**Protein content of bulk small extracellular vesicles from adult mouse brain (rows 1–218 of 3721)**

Small extracellular vesicles were isolated directly from frozen brains of young adult male and female C57BL/6J mice, with the cerebellum and olfactory bulbs removed. The tissue was gently digested with papain, and cells and debris were cleared by stepwise centrifugation and filtration before vesicles were pelleted by ultracentrifugation. These bulk vesicles come from all brain cell types and were not selected by any cell-surface marker. Proteins were measured by label-free mass spectrometry.

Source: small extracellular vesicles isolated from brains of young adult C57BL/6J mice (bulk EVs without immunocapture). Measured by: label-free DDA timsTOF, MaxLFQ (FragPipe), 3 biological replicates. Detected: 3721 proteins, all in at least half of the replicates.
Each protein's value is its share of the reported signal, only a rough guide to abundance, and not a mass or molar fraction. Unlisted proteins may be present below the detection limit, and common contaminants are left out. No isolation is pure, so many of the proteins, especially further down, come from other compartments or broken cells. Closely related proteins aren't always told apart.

1. Actg1, Actin, cytoplasmic 2 [P63260]: 16000 ppm
2. Syp, Synaptophysin [Q62277]: 10000 ppm
3. H2bc7, Histone H2B type 1-F/J/L [P10853]: 9500 ppm
4. Tuba3a, Tubulin alpha-3 chain [P05214]: 8400 ppm
5. Atp6v0a1, V-type proton ATPase 116 kDa subunit a 1 [Q9Z1G4]: 8000 ppm
6. Atp1b1, Sodium/potassium-transporting ATPase subunit beta-1 [P14094]: 7300 ppm
7. Atp6v0d1, V-type proton ATPase subunit d 1 [P51863]: 7100 ppm
8. H4c1, Histone H4 [P62806]: 7100 ppm
9. Atp6v0c, V-type proton ATPase 16 kDa proteolipid subunit c [P63082]: 6500 ppm
10. Gpm6a, Neuronal membrane glycoprotein M6-a [P35802]: 6200 ppm
11. Thy1, Thy-1 membrane glycoprotein [P01831]: 6100 ppm
12. Gpm6b, Neuronal membrane glycoprotein M6-b [P35803]: 5900 ppm
13. Tuba1b, Tubulin alpha-1B chain [P05213]: 5900 ppm
14. Syngr3, Synaptogyrin-3 [Q8R191]: 5200 ppm
15. Atp1a2, Sodium/potassium-transporting ATPase subunit alpha-2 [Q6PIE5]: 5100 ppm
16. Tubb4a, Tubulin beta-4A chain [Q9D6F9]: 5000 ppm
17. Gnao1, Guanine nucleotide-binding protein G(o) subunit alpha [P18872]: 4900 ppm
18. Scamp5, Secretory carrier-associated membrane protein 5 [Q9JKD3]: 4800 ppm
19. H2ac4, Histone H2A type 1-B [C0HKE1]: 4700 ppm
20. Syngr1, Synaptogyrin-1 [O55100]: 4200 ppm
21. Sv2a, Synaptic vesicle glycoprotein 2A [Q9JIS5]: 4200 ppm
22. Actbl2, Beta-actin-like protein 2 [Q8BFZ3]: 4000 ppm
23. H2ac21, Histone H2A type 2-B [Q64522]: 3700 ppm
24. Hapln2, Hyaluronan and proteoglycan link protein 2 [Q9ESM3]: 3700 ppm
25. Atp1a3, Sodium/potassium-transporting ATPase subunit alpha-3 [Q6PIC6]: 3400 ppm
26. Gnb1, Guanine nucleotide-binding protein G(I)/G(S)/G(T) subunit beta-1 [P62874]: 3300 ppm
27. Cltc, Clathrin heavy chain 1 [Q68FD5]: 3200 ppm
28. Slc1a2, Excitatory amino acid transporter 2 [P43006]: 3100 ppm
29. Rps27a, Ubiquitin-ribosomal protein eS31 fusion protein [P62983]: 3000 ppm
30. Slc17a7, Vesicular glutamate transporter 1 [Q3TXX4]: 3000 ppm
31. Slc1a3, Excitatory amino acid transporter 1 [P56564]: 2900 ppm
32. Tubb2a, Tubulin beta-2A chain [Q7TMM9]: 2800 ppm
33. Rpl18, Large ribosomal subunit protein eL18 [P35980]: 2800 ppm
34. Fth1, Ferritin heavy chain [P09528]: 2700 ppm
35. Rpl6, Large ribosomal subunit protein eL6 [P47911]: 2700 ppm
36. Tspan7, Tetraspanin-7 [Q62283]: 2700 ppm
37. Atp6ap2, Renin receptor [Q9CYN9]: 2700 ppm
38. Sv2b, Synaptic vesicle glycoprotein 2B [Q8BG39]: 2600 ppm
39. Basp1, Brain acid soluble protein 1 [Q91XV3]: 2600 ppm
40. Cnp, 2',3'-cyclic-nucleotide 3'-phosphodiesterase [P16330]: 2600 ppm
41. Plp1, Myelin proteolipid protein [P60202]: 2500 ppm
42. Vamp2, Vesicle-associated membrane protein 2 [P63044]: 2500 ppm
43. Rtn1, Reticulon-1 [Q8K0T0]: 2500 ppm
44. Pitpna, Phosphatidylinositol transfer protein alpha isoform [P53810]: 2400 ppm
45. Myo5a, Unconventional myosin-Va [Q99104]: 2300 ppm
46. Rpl12, Large ribosomal subunit protein uL11 [P35979]: 2300 ppm
47. Rpl7, Large ribosomal subunit protein uL30 [P14148]: 2300 ppm
48. Rps5, Small ribosomal subunit protein uS7 [P97461]: 2200 ppm
49. Atp6v1a, V-type proton ATPase catalytic subunit A [P50516]: 2200 ppm
50. Gnb2, Guanine nucleotide-binding protein G(I)/G(S)/G(T) subunit beta-2 [P62880]: 2200 ppm
51. Synpr, Synaptoporin [Q8BGN8]: 2200 ppm
52. Btbd17, BTB/POZ domain-containing protein 17 [Q9DB72]: 2100 ppm
53. Tuba4a, Tubulin alpha-4A chain [P68368]: 2100 ppm
54. Atp6v1b2, V-type proton ATPase subunit B, brain isoform [P62814]: 2000 ppm
55. H3-5, Histone H3.3C [P02301]: 2000 ppm
56. Rpl10a, Large ribosomal subunit protein uL1 [P53026]: 2000 ppm
57. Ppm1h, Protein phosphatase 1H [Q3UYC0]: 2000 ppm
58. Rpl30, Large ribosomal subunit protein eL30 [P62889]: 2000 ppm
59. Tspan2, Tetraspanin-2 [Q922J6]: 2000 ppm
60. Tubb5, Tubulin beta-5 chain [P99024]: 2000 ppm
61. Camk2a, Calcium/calmodulin-dependent protein kinase type II subunit alpha [P11798]: 2000 ppm
62. Stxbp1, Syntaxin-binding protein 1 [O08599]: 1900 ppm
63. Eef1a1, Elongation factor 1-alpha 1 [P10126]: 1900 ppm
64. Rpl14, Large ribosomal subunit protein eL14 [Q9CR57]: 1900 ppm
65. Rtn3, Reticulon-3 [Q9ES97]: 1900 ppm
66. Tubb3, Tubulin beta-3 chain [Q9ERD7]: 1900 ppm
67. Rpl4, Large ribosomal subunit protein uL4 [Q9D8E6]: 1800 ppm
68. Gnai1, Guanine nucleotide-binding protein G(i) subunit alpha-1 [B2RSH2]: 1800 ppm
69. Rps8, Small ribosomal subunit protein eS8 [P62242]: 1800 ppm
70. Slc32a1, Vesicular inhibitory amino acid transporter [O35633]: 1800 ppm
71. Atp1a1, Sodium/potassium-transporting ATPase subunit alpha-1 [Q8VDN2]: 1800 ppm
72. Mrpl15, Large ribosomal subunit protein uL15m [Q9CPR5]: 1700 ppm
73. Tmem30a, Cell cycle control protein 50A [Q8VEK0]: 1700 ppm
74. Atp1b2, Sodium/potassium-transporting ATPase subunit beta-2 [P14231]: 1700 ppm
75. Acta2, Actin, aortic smooth muscle [P62737]: 1700 ppm
76. Atp2b1, Plasma membrane calcium-transporting ATPase 1 [G5E829]: 1600 ppm
77. Snap25, Synaptosomal-associated protein 25 [P60879]: 1600 ppm
78. Ywhaz, 14-3-3 protein zeta/delta [P63101]: 1600 ppm
79. Syt1, Synaptotagmin-1 [P46096]: 1600 ppm
80. Atp6v1e1, V-type proton ATPase subunit E 1 [P50518]: 1600 ppm
81. Eno1, Alpha-enolase [P17182]: 1600 ppm
82. Rpl15, Large ribosomal subunit protein eL15 [Q9CZM2]: 1500 ppm
83. Prkcg, Protein kinase C gamma type [P63318]: 1500 ppm
84. Rpl8, Large ribosomal subunit protein uL2 [P62918]: 1500 ppm
85. Slc6a17, Sodium-dependent neutral amino acid transporter SLC6A17 [Q8BJI1]: 1500 ppm
86. Hsp90ab1, Heat shock protein HSP 90-beta [P11499]: 1500 ppm
87. M6pr, Cation-dependent mannose-6-phosphate receptor [P24668]: 1500 ppm
88. Rtn4, Reticulon-4 [Q99P72]: 1500 ppm
89. Rpl9, Large ribosomal subunit protein uL6 [P51410]: 1500 ppm
90. Stx1b, Syntaxin-1B [P61264]: 1500 ppm
91. Hba, Hemoglobin subunit alpha [P01942]: 1500 ppm
92. Aldoa, Fructose-bisphosphate aldolase A [P05064]: 1500 ppm
93. Ttyh1, Protein tweety homolog 1 [Q9D3A9]: 1500 ppm
94. Ldhb, L-lactate dehydrogenase B chain [P16125]: 1500 ppm
95. Gpr37l1, G-protein coupled receptor 37-like 1 [Q99JG2]: 1500 ppm
96. Tmed9, Transmembrane emp24 domain-containing protein 9 [Q99KF1]: 1500 ppm
97. Rac1, Ras-related C3 botulinum toxin substrate 1 [P63001]: 1500 ppm
98. Dpysl2, Dihydropyrimidinase-related protein 2 [O08553]: 1400 ppm
99. Alg5, Dolichyl-phosphate beta-glucosyltransferase [Q9DB25]: 1400 ppm
100. Slc30a3, Probable proton-coupled zinc antiporter SLC30A3 [P97441]: 1400 ppm
101. Rps3, Small ribosomal subunit protein uS3 [P62908]: 1400 ppm
102. Alb, Albumin [P07724]: 1400 ppm
103. Tmed10, Transmembrane emp24 domain-containing protein 10 [Q9D1D4]: 1400 ppm
104. Rpl7a, Large ribosomal subunit protein eL8 [P12970]: 1400 ppm
105. Anxa6, Annexin A6 [P14824]: 1400 ppm
106. Rplp0, Large ribosomal subunit protein uL10 [P14869]: 1400 ppm
107. Gapdh, Glyceraldehyde-3-phosphate dehydrogenase [P16858]: 1400 ppm
108. Rpl11, Large ribosomal subunit protein uL5 [Q9CXW4]: 1400 ppm
109. Myh10, Myosin-10 [Q61879]: 1400 ppm
110. Atp6v1d, V-type proton ATPase subunit D [P57746]: 1400 ppm
111. Vsnl1, Visinin-like protein 1 [P62761]: 1400 ppm
112. Nptn, Neuroplastin [P97300]: 1300 ppm
113. Epb41l2, Band 4.1-like protein 2 [O70318]: 1300 ppm
114. Rab1a, Ras-related protein Rab-1A [P62821]: 1300 ppm
115. Hspa8, Heat shock cognate 71 kDa protein [P63017]: 1300 ppm
116. Rpl3, Large ribosomal subunit protein uL3 [P27659]: 1300 ppm
117. Marcks, Myristoylated alanine-rich C-kinase substrate [P26645]: 1300 ppm
118. Cspg5, Chondroitin sulfate proteoglycan 5 [Q71M36]: 1300 ppm
119. Ywhaq, 14-3-3 protein theta [P68254]: 1300 ppm
120. Mal2, Protein MAL2 [Q8BI08]: 1300 ppm
121. Rps15a, Small ribosomal subunit protein uS8 [P62245]: 1300 ppm
122. Gap43, Neuromodulin [P06837]: 1300 ppm
123. Vdac1, Non-selective voltage-gated ion channel VDAC1 [Q60932]: 1300 ppm
124. Slc6a11, Sodium- and chloride-dependent GABA transporter 3 [P31650]: 1300 ppm
125. Calhm5, Calcium homeostasis modulator protein 5 [Q8R100]: 1300 ppm
126. Rpl18a, Large ribosomal subunit protein eL20 [P62717]: 1300 ppm
127. Ap2s1, AP-2 complex subunit sigma [P62743]: 1200 ppm
128. Tpp2, Tripeptidyl-peptidase 2 [Q64514]: 1200 ppm
129. Psmb5, Proteasome subunit beta type-5 [O55234]: 1200 ppm
130. Slc17a6, Vesicular glutamate transporter 2 [Q8BLE7]: 1200 ppm
131. Rpl27, Large ribosomal subunit protein eL27 [P61358]: 1200 ppm
132. Cpa5, Carboxypeptidase A5 [Q8R4H4]: 1200 ppm
133. Gnai2, Guanine nucleotide-binding protein G(i) subunit alpha-2 [P08752]: 1200 ppm
134. Ckb, Creatine kinase B-type [Q04447]: 1200 ppm
135. Capza2, F-actin-capping protein subunit alpha-2 [P47754]: 1200 ppm
136. Cds2, Phosphatidate cytidylyltransferase 2 [Q99L43]: 1200 ppm
137. Prpf8, Pre-mRNA-processing-splicing factor 8 [Q99PV0]: 1200 ppm
138. Cd47, Leukocyte surface antigen CD47 [Q61735]: 1200 ppm
139. Atp6v1c1, V-type proton ATPase subunit C 1 [Q9Z1G3]: 1200 ppm
140. Macf1, Microtubule-actin cross-linking factor 1, isoforms 1/2/3/4 [Q9QXZ0]: 1200 ppm
141. Pkm, Pyruvate kinase PKM [P52480]: 1200 ppm
142. Rpl35a, Large ribosomal subunit protein eL33 [O55142]: 1100 ppm
143. Hapln1, Hyaluronan and proteoglycan link protein 1 [Q9QUP5]: 1100 ppm
144. Rps10, Small ribosomal subunit protein eS10 [P63325]: 1100 ppm
145. Rps18, Small ribosomal subunit protein uS13 [P62270]: 1100 ppm
146. Arf1, ADP-ribosylation factor 1 [P84078]: 1100 ppm
147. Ap2m1, AP-2 complex subunit mu [P84091]: 1100 ppm
148. Ncald, Neurocalcin-delta [Q91X97]: 1100 ppm
149. Psma4, Proteasome subunit alpha type-4 [Q9R1P0]: 1100 ppm
150. Rps4x, Small ribosomal subunit protein eS4 [P62702]: 1100 ppm
151. Reep5, Receptor expression-enhancing protein 5 [Q60870]: 1100 ppm
152. Rab3a, Ras-related protein Rab-3A [P63011]: 1100 ppm
153. Atp2b2, Plasma membrane calcium-transporting ATPase 2 [Q9R0K7]: 1100 ppm
154. Psma3, Proteasome subunit alpha type-3 [O70435]: 1100 ppm
155. Arpc4, Actin-related protein 2/3 complex subunit 4 [P59999]: 1100 ppm
156. Atp6v1h, V-type proton ATPase subunit H [Q8BVE3]: 1100 ppm
157. Psmb6, Proteasome subunit beta type-6 [Q60692]: 1000 ppm
158. Prkcb, Protein kinase C beta type [P68404]: 1000 ppm
159. Glul, Glutamine synthetase [P15105]: 1000 ppm
160. Ywhag, 14-3-3 protein gamma [P61982]: 1000 ppm
161. Cd9, CD9 antigen [P40240]: 1000 ppm
162. Sptbn1, Spectrin beta chain, non-erythrocytic 1 [Q62261]: 1000 ppm
163. Dnajc5, DnaJ homolog subfamily C member 5 [P60904]: 1000 ppm
164. Cd81, CD81 antigen [P35762]: 1000 ppm
165. Nsf, Vesicle-fusing ATPase [P46460]: 1000 ppm
166. Rpl32, Large ribosomal subunit protein eL32 [P62911]: 1000 ppm
167. Gnas, Guanine nucleotide-binding protein G(s) subunit alpha isoforms short [P63094]: 1000 ppm
168. Atp8a1, Phospholipid-transporting ATPase IA [P70704]: 1000 ppm
169. Rhoa, Transforming protein RhoA [Q9QUI0]: 990 ppm
170. Psma6, Proteasome subunit alpha type-6 [Q9QUM9]: 990 ppm
171. Canx, Calnexin [P35564]: 980 ppm
172. Gpi, Glucose-6-phosphate isomerase [P06745]: 980 ppm
173. Ftl1, Ferritin light chain 1 [P29391]: 980 ppm
174. H2ac20, Histone H2A type 2-C [Q64523]: 980 ppm
175. Ttyh3, Protein tweety homolog 3 [Q6P5F7]: 970 ppm
176. Psma7, Proteasome subunit alpha type-7 [Q9Z2U0]: 970 ppm
177. Rpl13a, Large ribosomal subunit protein uL13 [P19253]: 960 ppm
178. Ywhae, 14-3-3 protein epsilon [P62259]: 950 ppm
179. Atp6ap1, V-type proton ATPase subunit S1 [Q9R1Q9]: 940 ppm
180. Plec, Plectin [Q9QXS1]: 930 ppm
181. Anxa5, Annexin A5 [P48036]: 930 ppm
182. Ttn, Titin [A2ASS6]: 930 ppm
183. Scn10a, Sodium channel protein type 10 subunit alpha [Q6QIY3]: 920 ppm
184. Slc3a2, Amino acid transporter heavy chain SLC3A2 [P10852]: 920 ppm
185. Mrpl51, Large ribosomal subunit protein mL51 [Q9CPY1]: 920 ppm
186. Ppia, Peptidyl-prolyl cis-trans isomerase A [P17742]: 910 ppm
187. Pdia3, Protein disulfide-isomerase A3 [P27773]: 910 ppm
188. Stx1a, Syntaxin-1A [O35526]: 910 ppm
189. Dnah2, Dynein axonemal heavy chain 2 [P0C6F1]: 900 ppm
190. Rps13, Small ribosomal subunit protein uS15 [P62301]: 900 ppm
191. Pgam1, Phosphoglycerate mutase 1 [Q9DBJ1]: 900 ppm
192. Ap2a1, AP-2 complex subunit alpha-1 [P17426]: 900 ppm
193. Psmb3, Proteasome subunit beta type-3 [Q9R1P1]: 890 ppm
194. Napb, Beta-soluble NSF attachment protein [P28663]: 890 ppm
195. Psmb2, Proteasome subunit beta type-2 [Q9R1P3]: 880 ppm
196. Cfl1, Cofilin-1 [P18760]: 880 ppm
197. Ldha, L-lactate dehydrogenase A chain [P06151]: 880 ppm
198. Rps17, Small ribosomal subunit protein eS17 [P63276]: 860 ppm
199. Endod1, Endonuclease domain-containing 1 protein [Q8C522]: 850 ppm
200. Slc12a5, Solute carrier family 12 member 5 [Q91V14]: 850 ppm
201. Mdh1, Malate dehydrogenase, cytoplasmic [P14152]: 840 ppm
202. Lman2, Vesicular integral-membrane protein VIP36 [Q9DBH5]: 830 ppm
203. Eno2, Gamma-enolase [P17183]: 830 ppm
204. Hspa5, Endoplasmic reticulum chaperone BiP [P20029]: 830 ppm
205. Capzb, F-actin-capping protein subunit beta [P47757]: 830 ppm
206. Vps13a, Intermembrane lipid transfer protein VPS13A [Q5H8C4]: 830 ppm
207. Rpl36, Large ribosomal subunit protein eL36 [P47964]: 820 ppm
208. Rnasek, Ribonuclease kappa [Q8K3C0]: 820 ppm
209. Ddah1, N(G),N(G)-dimethylarginine dimethylaminohydrolase 1 [Q9CWS0]: 810 ppm
210. Gstp1, Glutathione S-transferase P 1 [P19157]: 810 ppm
211. Slc2a13, Proton myo-inositol cotransporter [Q3UHK1]: 810 ppm
212. Rps3a, Small ribosomal subunit protein eS1 [P97351]: 810 ppm
213. Psma2, Proteasome subunit alpha type-2 [P49722]: 810 ppm
214. Atp6v1g2, V-type proton ATPase subunit G 2 [Q9WTT4]: 800 ppm
215. Slc4a4, Electrogenic sodium bicarbonate cotransporter 1 [O88343]: 800 ppm
216. Dpp6, A-type potassium channel modulatory protein DPP6 [Q9Z218]: 800 ppm
217. F5, Coagulation factor V [O88783]: 800 ppm
218. Vcp, Transitional endoplasmic reticulum ATPase [Q01853]: 800 ppm

Synaptic vesicle proteins such as synaptophysin, SV2A and SV2B, synaptogyrins, VAMP2 and the vesicular glutamate transporter VGLUT1 sit near the top, together with V-type proton ATPase subunits and Na+/K+-ATPase subunits, which points to a large neuronal contribution. Astrocytic glutamate transporters EAAT1 and EAAT2 and the myelin proteins CNP and PLP1 are also prominent, so glial and myelin membranes contribute as well. Histones and ribosomal proteins rank high, which is common in tissue-derived vesicle preparations and may partly reflect co-isolated material from damaged cells.